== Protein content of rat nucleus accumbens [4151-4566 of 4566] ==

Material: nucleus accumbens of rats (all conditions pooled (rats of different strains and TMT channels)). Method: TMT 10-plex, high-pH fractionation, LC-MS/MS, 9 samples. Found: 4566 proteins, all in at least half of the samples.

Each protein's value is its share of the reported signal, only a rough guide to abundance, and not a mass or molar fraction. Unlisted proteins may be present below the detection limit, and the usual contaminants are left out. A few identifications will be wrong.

Spcs3 (Signal peptidase complex subunit 3): 6 ppm; Wdr5 (WD repeat-containing protein 5): 6 ppm; Tmem43 (Transmembrane protein 43): 5.9 ppm; B1WC88 (UPF0729 protein C18orf32 homolog): 5.9 ppm; Ythdc1 (YTH domain-containing protein 1): 5.9 ppm; Ndrg1 (Protein NDRG1): 5.9 ppm; Bmpr2 (receptor protein serine/threonine kinase): 5.9 ppm; Prkci (Protein kinase C iota type): 5.9 ppm; Arhgef4 (Rho guanine nucleotide exchange factor 4): 5.9 ppm; Tmem132e (Transmembrane protein 132E): 5.9 ppm; Kcnip2 (A-type potassium channel modulatory protein KCNIP2): 5.8 ppm; G4 (Uncharacterized protein C6orf47 homolog): 5.8 ppm; Jam2: 5.8 ppm; Prps2 (Ribose-phosphate pyrophosphokinase 2): 5.8 ppm; Jakmip2 (Janus kinase and microtubule interacting protein 2): 5.8 ppm; Purg (Purine-rich element binding protein G): 5.8 ppm; Fibcd1 (Fibrinogen C domain containing 1): 5.8 ppm; Tax1bp1 (Tax1-binding protein 1 homolog): 5.7 ppm; Agps (Alkyldihydroxyacetonephosphate synthase, peroxisomal): 5.7 ppm; Ptpn6 (Tyrosine-protein phosphatase non-receptor type 6): 5.7 ppm; Bag2: 5.7 ppm; Dnajb2 (LOC689593 protein): 5.7 ppm; Mindy2 (Ubiquitin carboxyl-terminal hydrolase): 5.7 ppm; Ambp (Protein AMBP): 5.7 ppm; Stk38l (non-specific serine/threonine protein kinase): 5.7 ppm; Elfn1 (Extracellular leucine-rich repeat and fibronectin type III domain containing 1): 5.7 ppm; Slitrk1 (SLIT and NTRK-like family, member 1): 5.7 ppm; Mrps23 (Small ribosomal subunit protein mS23): 5.7 ppm; F8a1 (40-kDa huntingtin-associated protein): 5.7 ppm.
Hcn1 (Potassium/sodium hyperpolarization-activated cyclic nucleotide-gated channel 1): 5.7 ppm; Bcl11a (BCL11 transcription factor A): 5.6 ppm; Rmdn1 (Regulator of microtubule dynamics protein 1): 5.6 ppm; Pnma2 (PNMA family member 2): 5.6 ppm; Kcnh1/Kcnh5 (Voltage-gated delayed rectifier potassium channel KCNH1): 5.6 ppm; Champ1: 5.6 ppm; Dennd10 (DENN domain containing 10): 5.6 ppm; Pdzd11 (PDZ domain containing 11 (Predicted), isoform CRA_c): 5.6 ppm; Arl1 (ADP-ribosylation factor-like protein 1): 5.6 ppm; Etnppl (Ethanolamine-phosphate phospho-lyase): 5.5 ppm; Iqgap1: 5.5 ppm; Papss2 (3'-phosphoadenosine 5'-phosphosulfate synthase 2): 5.5 ppm; Dennd5b (DENN domain containing 5B): 5.5 ppm; Sephs1 (Selenide, water dikinase 1): 5.5 ppm; A0A0U1RRV0: 5.5 ppm; Cnot7: 5.5 ppm; Extl2 (Exostosin-like 2): 5.5 ppm; Cnbp (CCHC-type zinc finger nucleic acid binding protein): 5.5 ppm; Snrpepl2 (Small nuclear ribonucleoprotein E): 5.5 ppm; Klhl11 (Kelch-like protein 11): 5.4 ppm; Akap6 (A-kinase anchor protein 6): 5.4 ppm; Nup153 (Nuclear pore complex protein Nup153): 5.4 ppm; Nudt16l1 (Tudor-interacting repair regulator protein): 5.4 ppm; Sgpl1 (Sphingosine-1-phosphate lyase 1): 5.4 ppm; Usp34 (ubiquitinyl hydrolase 1): 5.4 ppm; Acy3 (N-acyl-aromatic-L-amino acid amidohydrolase (carboxylate-forming)): 5.4 ppm; Caly (Neuron-specific vesicular protein calcyon): 5.4 ppm; Sgsm3 (Small G protein signaling modulator 3): 5.4 ppm; Sart1 (U4/U6.U5 tri-snRNP-associated protein 1): 5.3 ppm.
Vps41 (Vacuolar protein sorting-associated protein 41 homolog): 5.3 ppm; Selenow (Selenoprotein W): 5.3 ppm; Ears2 (Nondiscriminating glutamyl-tRNA synthetase EARS2, mitochondrial): 5.3 ppm; Pcm1 (Pericentriolar material 1): 5.3 ppm; Fcer1g (High affinity immunoglobulin epsilon receptor subunit gamma): 5.3 ppm; Srf (Serum response factor): 5.3 ppm; Slc27a3 (long-chain-fatty-acid--CoA ligase): 5.3 ppm; Prpsap1 (Phosphoribosyl pyrophosphate synthase-associated protein 1): 5.2 ppm; Fgfr1op2 (FGFR1 oncogene partner 2 homolog): 5.2 ppm; Sncg (Gamma-synuclein): 5.2 ppm; Endod1 (Endonuclease domain containing 1): 5.2 ppm; Cd48 (CD48 antigen): 5.2 ppm; Dohh (Deoxyhypusine hydroxylase): 5.2 ppm; Mrpl37 (Large ribosomal subunit protein mL37): 5.2 ppm; Shb (SH2 domain containing adaptor protein B): 5.2 ppm; Cd38 (ADP-ribosyl cyclase/cyclic ADP-ribose hydrolase 1): 5.2 ppm; F2 (Prothrombin): 5.2 ppm; Ggh (Gamma-glutamyl hydrolase): 5.2 ppm; Clstn3 (Calsyntenin-3): 5.1 ppm; Cpeb3 (Cytoplasmic polyadenylation element binding protein 3): 5.1 ppm; P2ry12 (P2Y purinoceptor 12): 5.1 ppm; Tyro3 (Tyrosine-protein kinase receptor TYRO3): 5.1 ppm; Mrps25 (Small ribosomal subunit protein mS25): 5.1 ppm; Ppp1r3g: 5.1 ppm; Rtca (RNA 3'-terminal phosphate cyclase): 5.1 ppm; Ptprt (protein-tyrosine-phosphatase): 5.1 ppm; Poldip2 (Polymerase delta-interacting protein 2): 5.1 ppm; Fbxo21 (F-box protein 21): 5.1 ppm; Mtss1 (MTSS I-BAR domain containing 1): 5.1 ppm.
Txlna (Taxilin alpha): 5 ppm; Mrpl39 (Large ribosomal subunit protein mL39): 5 ppm; Trim25 (E3 ubiquitin/ISG15 ligase TRIM25): 5 ppm; Cpne2 (Copine-2): 5 ppm; Ttc9 (Tetratricopeptide repeat domain 9): 5 ppm; M0R970: 5 ppm; Emc3 (ER membrane protein complex subunit 3): 5 ppm; Mrps26 (Small ribosomal subunit protein mS26): 5 ppm; Dars2 (Aspartate--tRNA ligase, mitochondrial): 5 ppm; Ypel5 (Protein yippee-like): 5 ppm; Myo1e (Unconventional myosin-Ie): 5 ppm; Spred2 (Sprouty-related, EVH1 domain-containing protein 2): 5 ppm; Washc1 (WASH complex subunit 1): 4.9 ppm; Rbm17 (Splicing factor 45): 4.9 ppm; Prp4k (Serine/threonine-protein kinase PRP4 homolog): 4.9 ppm; Rem2 (GTP-binding protein REM 2): 4.9 ppm; Coq8b (Atypical kinase COQ8B, mitochondrial): 4.9 ppm; Vps37a: 4.9 ppm; Tapt1: 4.9 ppm; Afg1l (AFG1-like ATPase): 4.9 ppm; Avp (Vasopressin-neurophysin 2-copeptin): 4.9 ppm; Gdpd2 (Glycerophosphodiester phosphodiesterase domain containing 2): 4.9 ppm; Il1rapl1 (Interleukin-1 receptor accessory protein-like 1): 4.9 ppm; Swi5 (DNA repair protein SWI5 homolog): 4.8 ppm; Elapor2 (Endosome-lysosome associated apoptosis and autophagy regulator family member 2): 4.8 ppm; Dstyk (Dual serine/threonine and tyrosine protein kinase): 4.8 ppm; Eif5b (Eukaryotic translation initiation factor 5B): 4.8 ppm; Adgrb2 (Adhesion G protein-coupled receptor B2): 4.8 ppm; Lrrc14 (Leucine-rich repeat-containing protein 14): 4.8 ppm.
Rilpl1 (RILP-like protein 1): 4.8 ppm; Q6AY72 (UPF0449 protein C19orf25 homolog): 4.7 ppm; Sf3b6 (Splicing factor 3B, subunit 6): 4.7 ppm; Ca8 (Carbonic anhydrase-related protein): 4.7 ppm; Scrn2 (Secernin-2): 4.7 ppm; Sanbr (SANT and BTB domain regulator of class switch recombination): 4.7 ppm; R3hdm2 (R3H domain containing 2): 4.7 ppm; Radil (Ras-associating and dilute domain-containing protein): 4.7 ppm; Nt5m (5',3'-nucleotidase, mitochondrial): 4.7 ppm; RGD1311783: 4.7 ppm; Psen1 (Presenilin-1): 4.7 ppm; Rab3d (GTP-binding protein Rab-3D): 4.6 ppm; Sox2: 4.6 ppm; Rufy1 (RUN and FYVE domain-containing protein 1): 4.6 ppm; Tnpo2 (Transportin 2): 4.6 ppm; S1pr1 (Sphingosine 1-phosphate receptor 1): 4.6 ppm; Cfap36 (Cilia- and flagella-associated protein 36): 4.5 ppm; Stat2 (Signal transducer and activator of transcription): 4.5 ppm; Adora2a (Adenosine receptor A2a): 4.5 ppm; Abca1 (ATP binding cassette subfamily A member 1): 4.5 ppm; Ift22 (Intraflagellar transport protein 22 homolog): 4.5 ppm; Parva (Alpha-parvin): 4.5 ppm; Kbtbd2 (Kelch repeat and BTB domain containing 2): 4.5 ppm; Tmod1 (Tropomodulin-1): 4.5 ppm; Insr (Insulin receptor): 4.5 ppm; P2rx7 (P2X purinoceptor 7): 4.5 ppm; Adhfe1 (Hydroxyacid-oxoacid transhydrogenase, mitochondrial): 4.5 ppm; Ptgr3 (15-oxoprostaglandin 13-reductase): 4.5 ppm; Prmt8 (Protein arginine methyltransferase 8): 4.5 ppm.
Agpat1 (1-acyl-sn-glycerol-3-phosphate acyltransferase): 4.4 ppm; Rad50 (DNA repair protein RAD50): 4.4 ppm; Sike1 (Suppressor of IKBKE 1): 4.4 ppm; Adgrl2 (Adhesion G protein-coupled receptor L2): 4.4 ppm; Ccz1 (CCZ1 homolog, vacuolar protein trafficking and biogenesis associated): 4.4 ppm; Nmt2 (Glycylpeptide N-tetradecanoyltransferase): 4.4 ppm; Hacl1 (2-hydroxyacyl-CoA lyase 1): 4.4 ppm; Adam9 (ADAM metallopeptidase domain 9): 4.4 ppm; Cstb (Cystatin-B): 4.4 ppm; Ccs (Copper chaperone for superoxide dismutase): 4.4 ppm; Lurap1 (Leucine rich adaptor protein 1): 4.3 ppm; Kif3c (Kinesin-like protein KIF3C): 4.3 ppm; Igsf3 (Immunoglobulin superfamily, member 3): 4.3 ppm; Nsun2 (tRNA (cytosine(34)-C(5))-methyltransferase): 4.3 ppm; Osbpl10 (Oxysterol-binding protein): 4.3 ppm; Ift27 (Intraflagellar transport 27): 4.3 ppm; Robo1 (Roundabout homolog 1): 4.3 ppm; Ccm2 (CCM2 scaffold protein): 4.3 ppm; Rdh11 (NADP-retinol dehydrogenase): 4.3 ppm; Epg5 (Ectopic P-granules 5 autophagy tethering factor): 4.3 ppm; Ccdc28a (Coiled-coil domain containing 28A): 4.3 ppm; Carmil1 (Capping protein regulator and myosin 1 linker 1): 4.2 ppm; Amot (Angiomotin): 4.2 ppm; Plppr2 (Phospholipid phosphatase-related protein type 2): 4.2 ppm; Akr1b7 (Aldo-keto reductase family 1 member B7): 4.2 ppm; Grm8 (Metabotropic glutamate receptor 8): 4.2 ppm; Ganc (Glucosidase, alpha; neutral C): 4.2 ppm; Mrpl11 (Large ribosomal subunit protein uL11m): 4.2 ppm; Il1rap (Interleukin-1 receptor accessory protein): 4.2 ppm.
Sytl2 (Synaptotagmin-like protein 2): 4.1 ppm; Stim2 (Stromal interaction molecule 2): 4.1 ppm; Gdap2 (Ganglioside-induced differentiation-associated-protein 2): 4.1 ppm; Sh3pxd2a: 4.1 ppm; Gigyf2 (GRB10 interacting GYF protein 2): 4.1 ppm; Eif2b3 (Translation initiation factor eIF2B subunit gamma): 4.1 ppm; Zc3h15 (Zinc finger CCCH domain-containing protein 15): 4.1 ppm; Spred1: 4.1 ppm; Shd: 4 ppm; Mthfd2l (Bifunctional methylenetetrahydrofolate dehydrogenase/cyclohydrolase 2, mitochondrial): 4 ppm; Ndufaf4 (NADH dehydrogenase [ubiquinone] 1 alpha subcomplex assembly factor 4): 4 ppm; Fchsd2 (F-BAR and double SH3 domains protein 2): 4 ppm; Fam151b: 4 ppm; Fbxo7 (F-box only protein 7): 4 ppm; Rpa1 (Replication protein A subunit): 4 ppm; Srp9 (Signal recognition particle 9 kDa protein): 4 ppm; Efr3a (Protein EFR3 homolog A): 4 ppm; Nudt2 (Bis(5'-nucleosyl)-tetraphosphatase [asymmetrical]): 4 ppm; Prpf3 (U4/U6 small nuclear ribonucleoprotein Prp3): 3.9 ppm; Mrpl1 (Mitochondrial ribosomal protein L1): 3.9 ppm; Ap1s1: 3.9 ppm; Retreg2 (Reticulophagy regulator 2): 3.9 ppm; Fxyd6 (FXYD domain-containing ion transport regulator 6): 3.9 ppm; Hcn3 (Potassium/sodium hyperpolarization-activated cyclic nucleotide-gated channel 3): 3.9 ppm; Mb21d2 (Nucleotidyltransferase MB21D2): 3.9 ppm; Rnf2 (E3 ubiquitin-protein ligase RING2): 3.9 ppm; Sgsm2 (Small G protein signaling modulator 2): 3.9 ppm; Dnajc10 (DnaJ homolog subfamily C member 10): 3.8 ppm; Gadd45gip1 (Large ribosomal subunit protein mL64): 3.8 ppm.
Slain2 (SLAIN motif family, member 2): 3.8 ppm; Pex10 (Peroxisome biogenesis factor 10): 3.8 ppm; Ostf1 (Osteoclast-stimulating factor 1): 3.8 ppm; Snw1 (SNW domain-containing protein 1): 3.7 ppm; Cmtm4 (CKLF-like MARVEL transmembrane domain containing 4): 3.7 ppm; Gsk3a (Glycogen synthase kinase-3 alpha): 3.7 ppm; Sytl5 (Synaptotagmin-like protein 5): 3.7 ppm; Fam221a (Protein FAM221A): 3.7 ppm; Tinagl1 (Tubulointerstitial nephritis antigen-like): 3.7 ppm; Zfp330 (Zinc finger protein 330): 3.7 ppm; Bloc1s1 (Biogenesis of lysosome-related organelles complex 1 subunit 1): 3.6 ppm; Poldip3 (DNA polymerase delta interacting protein 3): 3.6 ppm; Dr1 (Protein Dr1): 3.6 ppm; Arhgap6: 3.6 ppm; Fam210b: 3.6 ppm; Unc5a (Netrin receptor UNC5A): 3.6 ppm; Commd4 (COMM domain containing 4): 3.6 ppm; Ift74 (Intraflagellar transport 74): 3.6 ppm; Taco1 (Translational activator of cytochrome c oxidase 1): 3.6 ppm; Jund (Transcription factor JunD): 3.6 ppm; Adcy3 (Adenylate cyclase type 3): 3.6 ppm; Nubpl (Iron-sulfur cluster transfer protein NUBPL): 3.6 ppm; Rps6kb1 (Ribosomal protein S6 kinase beta-1): 3.5 ppm; Mgrn1/Rnf157 (E3 ubiquitin-protein ligase MGRN1): 3.5 ppm; Snx25 (Sorting nexin 25): 3.5 ppm; Fbxo42 (F-box protein 42): 3.5 ppm; Lamtor1 (Ragulator complex protein LAMTOR1): 3.5 ppm; Rnf25 (Ring finger protein 25): 3.5 ppm; Vamp1 (Vesicle-associated membrane protein 1): 3.5 ppm.
Gpx3 (Glutathione peroxidase 3): 3.5 ppm; Appl2 (DCC-interacting protein 13-beta): 3.5 ppm; Stk32c (Serine/threonine-protein kinase 32C): 3.5 ppm; Nelfb (Negative elongation factor complex member B): 3.5 ppm; Ubash3b: 3.5 ppm; Plxnd1 (Plexin-D1): 3.5 ppm; Stam2 (Signal transducing adapter molecule 2): 3.5 ppm; Ube2f (NEDD8-conjugating enzyme UBE2F): 3.5 ppm; Vwa5a (von Willebrand factor A domain-containing protein 5A): 3.4 ppm; Wwc2 (WW and C2 domain containing 2): 3.4 ppm; Creld2 (Protein disulfide isomerase Creld2): 3.4 ppm; Necab1 (N-terminal EF-hand calcium-binding protein 1): 3.4 ppm; Cnot10 (CCR4-NOT transcription complex subunit 10): 3.4 ppm; Scfd2 (Sec1 family domain containing 2): 3.4 ppm; Abl1 (Tyrosine-protein kinase): 3.4 ppm; Otud7a (ubiquitinyl hydrolase 1): 3.4 ppm; Srgap1 (SLIT-ROBO Rho GTPase-activating protein 1): 3.4 ppm; Spryd7 (SPRY domain-containing protein 7): 3.3 ppm; Pdzd4 (PDZ domain containing 4): 3.3 ppm; Fryl (FRY like transcription coactivator): 3.3 ppm; Cdk16: 3.3 ppm; Prkg2 (cGMP-dependent protein kinase 2): 3.3 ppm; Igfbp7 (Insulin-like growth factor binding protein 7): 3.3 ppm; Mcu (Calcium uniporter protein): 3.3 ppm; Rbm15 (RNA-binding protein 15): 3.3 ppm; Actc1/Acta2/Actg2/… (Actin, alpha cardiac muscle 1): 3.3 ppm; Higd2al1 (HIG1 hypoxia inducible domain family, member 2A-like 1): 3.2 ppm; Kcnj4 (Inward rectifier potassium channel 4): 3.2 ppm; Elac2 (Zinc phosphodiesterase ELAC protein 2): 3.2 ppm.
Gcc1 (GRIP and coiled-coil domain-containing protein 1): 3.2 ppm; Jph1 (Junctophilin): 3.2 ppm; Dhrs7b (Dehydrogenase/reductase SDR family member 7B): 3.2 ppm; Tmem126a (Transmembrane protein 126A): 3.2 ppm; Rab9a (Ras-related protein Rab-9A): 3.2 ppm; Coa4: 3.1 ppm; Cnnm3 (Metal transporter): 3.1 ppm; Mrps34 (SplA/ryanodine receptor domain and SOCS box containing 3): 3.1 ppm; Plxna3 (Plexin-A3): 3.1 ppm; Wdr41: 3.1 ppm; Tex2 (Testis expressed 2): 3.1 ppm; Sptbn5 (Spectrin, beta, non-erythrocytic 5): 3.1 ppm; Ano8 (Anoctamin): 3.1 ppm; Phf14 (PHD finger protein 14): 3 ppm; Xpot: 3 ppm; Nufip2 (Nuclear FMR1 interacting protein 2): 3 ppm; Cracd (Capping protein inhibiting regulator of actin dynamics): 3 ppm; Uvrag (UV radiation resistance associated): 3 ppm; Arhgef28 (Rho guanine nucleotide exchange factor 28): 3 ppm; Epha5 (Ephrin type-A receptor 5): 3 ppm; Ephb2 (receptor protein-tyrosine kinase): 3 ppm; Trim36 (Tripartite motif-containing 36): 3 ppm; Txlng (Taxilin gamma): 3 ppm; Irf2bp1 (Interferon regulatory factor 2 binding protein 1): 3 ppm; Cbarp (CACN subunit beta associated regulatory protein): 3 ppm; Scyl1 (N-terminal kinase-like protein): 3 ppm; Vasp (Vasodilator-stimulated phosphoprotein): 3 ppm; Mtr (Methionine synthase): 2.9 ppm; Pkn1 (Serine/threonine-protein kinase N1): 2.9 ppm.
Mcmbp (Mini-chromosome maintenance complex-binding protein): 2.9 ppm; Zc3h4 (Zinc finger CCCH-type containing 4): 2.9 ppm; Dmac2 (Distal membrane-arm assembly complex protein 2): 2.9 ppm; Spart (Spartin): 2.9 ppm; Cavin3 (Caveolae-associated protein 3): 2.9 ppm; Gyg1 (Glycogenin-1): 2.9 ppm; Ube3b (Ubiquitin-protein ligase E3B): 2.9 ppm; Hs1bp3 (HCLS1-binding protein 3): 2.9 ppm; Cyp2d4 (Cytochrome P450 2D4): 2.8 ppm; Heph (Hephaestin): 2.8 ppm; Tuba8 (Tubulin alpha-8 chain): 2.8 ppm; Itgb2 (Integrin beta): 2.8 ppm; Mrpl38 (Large ribosomal subunit protein mL38): 2.7 ppm; Timm17b (Translocase of inner mitochondrial membrane 17b): 2.7 ppm; Etnk1 (ethanolamine kinase): 2.7 ppm; Mib1 (E3 ubiquitin-protein ligase MIB1): 2.7 ppm; Zyx (Zyxin): 2.7 ppm; Fbxo22 (F-box protein 22): 2.7 ppm; Mrpl41 (Large ribosomal subunit protein mL41): 2.7 ppm; Peli1: 2.7 ppm; Cert1 (Ceramide transfer protein): 2.6 ppm; Ankrd13d (Ankyrin repeat domain 13D): 2.6 ppm; Wdr91 (WD repeat-containing protein 91): 2.6 ppm; Grsf1 (G-rich sequence factor 1): 2.6 ppm; Glrx (Glutaredoxin-1): 2.5 ppm; Man2c1 (Alpha-mannosidase 2C1): 2.5 ppm; Kcnab1 (Voltage-gated potassium channel subunit beta-1): 2.5 ppm; Nacc1 (Nucleus accumbens-associated protein 1): 2.5 ppm; Wwp2: 2.5 ppm.
Ascc3 (Activating signal cointegrator 1 complex subunit 3): 2.5 ppm; Qrich1 (Glutamine-rich 1): 2.5 ppm; Pex1 (Peroxisomal ATPase PEX1): 2.4 ppm; Sel1l (Protein sel-1 homolog 1): 2.4 ppm; Aars2 (Alanine--tRNA ligase, mitochondrial): 2.4 ppm; Supt6h (Transcription elongation factor SPT6): 2.4 ppm; Adra2a (Alpha-2A adrenergic receptor): 2.4 ppm; Atg13 (Autophagy-related protein 13): 2.4 ppm; Srpra (Signal recognition particle receptor subunit alpha): 2.4 ppm; Tdrp (Testis development-related protein): 2.3 ppm; Kctd1 (BTB/POZ domain-containing protein KCTD1): 2.3 ppm; Tfcp2 (Transcription factor CP2): 2.3 ppm; Gprasp2 (G protein-coupled receptor associated sorting protein 2): 2.3 ppm; Lgals5/Lgals9 (Galectin-5): 2.3 ppm; Fen1 (Flap endonuclease 1): 2.3 ppm; Atp11b (Phospholipid-transporting ATPase): 2.2 ppm; Cpsf1 (Cleavage and polyadenylation specificity factor subunit 1): 2.2 ppm; Trmt112 (Multifunctional methyltransferase subunit TRM112-like protein): 2.2 ppm; Gpr37 (Prosaposin receptor GPR37): 2.2 ppm; Bcl2l1 (Bcl-2-like protein 1): 2.2 ppm; Tsc22d2 (TSC22 domain family, member 2): 2.2 ppm; Pak4 (non-specific serine/threonine protein kinase): 2.2 ppm; Stk4 (Serine/threonine-protein kinase 4): 2.2 ppm; Tspyl4: 2.1 ppm; Btf3 (Transcription factor BTF3): 2.1 ppm; Vip (VIP peptides): 2.1 ppm; Mrps21 (Mitochondrial ribosomal protein S21): 2 ppm; Pds5a (Sister chromatid cohesion protein PDS5 homolog A): 2 ppm; Prrc2b (Proline-rich coiled-coil 2B): 2 ppm.
Hspa13 (Heat shock 70 kDa protein 13): 2 ppm; Riok3 (Serine/threonine-protein kinase RIO3): 2 ppm; Lsm8: 2 ppm; Azi2 (5-azacytidine-induced protein 2): 1.9 ppm; Fam234b (Protein FAM234B): 1.9 ppm; Dis3 (DIS3 homolog, exosome endoribonuclease and 3'-5' exoribonuclease): 1.8 ppm; Bbs1: 1.8 ppm; Map4k4 (non-specific serine/threonine protein kinase): 1.8 ppm; Mrpl16 (Large ribosomal subunit protein uL16m): 1.8 ppm; Nup62 (Nuclear pore glycoprotein p62): 1.8 ppm; Supt16h (FACT complex subunit): 1.7 ppm; Clip4 (CAP-Gly domain-containing linker protein 4): 1.7 ppm; Q4G008 (Uncharacterized protein KIAA0930 homolog): 1.7 ppm; Vwa8 (von Willebrand factor A domain-containing protein 8): 1.7 ppm; Bcas2 (Pre-mRNA-splicing factor SPF27): 1.7 ppm; Mrps9: 1.7 ppm; Arl2bp (ADP-ribosylation factor-like protein 2-binding protein): 1.7 ppm; Fam110b (Protein FAM110B): 1.7 ppm; Zswim8 (Zinc finger, SWIM-type containing 8): 1.6 ppm; Hecw1 (HECT-type E3 ubiquitin transferase): 1.6 ppm; A0A0G2JVG3 (Pyruvate kinase): 1.6 ppm; Clec16a (C-type lectin domain containing 16A): 1.6 ppm; Afm (Afamin): 1.6 ppm; Crtc1 (CREB-regulated transcription coactivator 1): 1.6 ppm; Paf1 (RNA polymerase II-associated factor 1 homolog): 1.5 ppm; Hivep2 (Human immunodeficiency virus type I enhancer-binding protein 2 homolog): 1.5 ppm; Eid2b: 1.5 ppm; Nup107 (Nuclear pore complex protein Nup107): 1.5 ppm; Nfia (Nuclear factor 1 A-type): 1.5 ppm.
Upf3b (UPF3B, regulator of nonsense mediated mRNA decay): 1.4 ppm; Msto1 (Protein misato homolog 1): 1.4 ppm; Sowaha (Sosondowah ankyrin repeat domain family member A): 1.4 ppm; Rprd1a (Regulation of nuclear pre-mRNA domain-containing protein 1A): 1.4 ppm; Mcf2l (Guanine nucleotide exchange factor DBS): 1.4 ppm; Man2a2 (Alpha-mannosidase): 1.4 ppm; Osbpl7 (Oxysterol-binding protein): 1.3 ppm; Kcna6 (Potassium voltage-gated channel subfamily A member 6): 1.3 ppm; Cobll1 (Cordon-bleu WH2 repeat protein-like 1): 1.3 ppm; Syt6 (Synaptotagmin-6): 1.3 ppm; Abcc8 (ATP-binding cassette sub-family C member 8): 1.3 ppm; Xpo4 (Exportin-4): 1.3 ppm; Vldlr (Very low-density lipoprotein receptor): 1.2 ppm; Dph1 (Diphthamide biosynthesis protein 1): 1.2 ppm; Fbxo10 (F-box only protein 10): 1.2 ppm; Dgkd (Diacylglycerol kinase): 1.2 ppm; Myo9b (Unconventional myosin-IXb): 1.1 ppm; Shpk: 1.1 ppm; Hook1 (Hook microtubule-tethering protein 1): 1 ppm; Ybx1 (Y-box-binding protein 1): 1 ppm; Snx15 (Sorting nexin-15): 0.95 ppm; Dpf2 (Double PHD fingers 2): 0.95 ppm; Tnk2 (Activated CDC42 kinase 1): 0.91 ppm; Dhx29 (ATP-dependent RNA helicase DHX29): 0.91 ppm; Ret (Proto-oncogene tyrosine-protein kinase receptor Ret): 0.85 ppm; Cops7b (COP9 signalosome subunit 7B): 0.82 ppm; Slc1a1 (Excitatory amino acid transporter 3): 0.79 ppm; Ephb3 (Ephrin type-B receptor 3): 0.76 ppm; Lrrc1 (Leucine-rich repeat-containing protein 1): 0.76 ppm.
Ltn1 (E3 ubiquitin-protein ligase listerin): 0.73 ppm; Tusc2 (Tumor suppressor 2, mitochondrial calcium regulator): 0.72 ppm; M0R9Y7: 0.71 ppm; Lemd3 (Inner nuclear membrane protein Man1): 0.61 ppm; Atg2a (Autophagy related 2A): 0.6 ppm; Jph3 (Junctophilin): 0.58 ppm; Irs2 (Insulin receptor substrate 2): 0.57 ppm; Wdr6 (tRNA (34-2'-O)-methyltransferase regulator WDR6): 0.56 ppm; Slc24a4 (Slc24a4 protein): 0.4 ppm; Rprd2 (Regulation of nuclear pre-mRNA domain containing 2): 0.26 ppm.